# Proteins captured with tagged p62 from the cytosolic fraction of human Hap1 cells

p62 (SQSTM1) is a selective-autophagy cargo receptor that gathers ubiquitinated material into condensates, which are then delivered for degradation. Human Hap1 cells, a near-haploid line derived from KBM-7 leukaemia cells, expressing p62 with a GFP-containing tag (STG-p62) were fractionated, and the cytosolic fraction was pulled down with anti-GFP beads. The same procedure applied to p62 knockout cells, which carry no bait, serves as the background control.

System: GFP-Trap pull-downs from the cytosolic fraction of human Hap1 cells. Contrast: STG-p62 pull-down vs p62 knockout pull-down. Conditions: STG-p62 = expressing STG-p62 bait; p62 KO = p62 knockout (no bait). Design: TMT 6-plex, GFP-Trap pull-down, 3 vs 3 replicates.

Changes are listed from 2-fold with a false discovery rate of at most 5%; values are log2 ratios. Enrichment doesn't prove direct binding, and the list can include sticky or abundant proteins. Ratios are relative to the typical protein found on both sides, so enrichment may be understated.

Of 1947 proteins tested, 11 were enriched.

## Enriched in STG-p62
Myristoylated alanine-rich C-kinase substrate (MARCKS) [P29966]: +2.1; Annexin A1 (ANXA1) [P04083]: +2.0; Sequestosome-1 (SQSTM1) [Q13501]: +1.9; RNA-binding motif protein, X chromosome (RBMX) [P38159]: +1.4; ATPase MORC2 (MORC2) [Q9Y6X9]: +1.3; 55 kDa erythrocyte membrane protein (MPP1) [Q00013]: +1.3; Scaffold attachment factor B1 (SAFB) [Q15424]: +1.2; Endophilin-A3 (SH3GL3) [Q99963]: +1.2; High mobility group protein B3 (HMGB3) [O15347]: +1.2; tRNA (adenine(58)-N(1))-methyltransferase non-catalytic subunit TRM6 (TRMT6) [Q9UJA5]: +1.1; Small ribosomal subunit protein uS14 (RPS29) [P62273]: +1.1.

Besides p62 itself, the lipid- and membrane-associated proteins MARCKS and annexin A1 are the most enriched. Several nuclear RNA- and DNA-binding proteins, such as RBMX, SAFB and HMGB3, are also captured, and histones and ribosomal proteins as groups tend to be higher with the bait.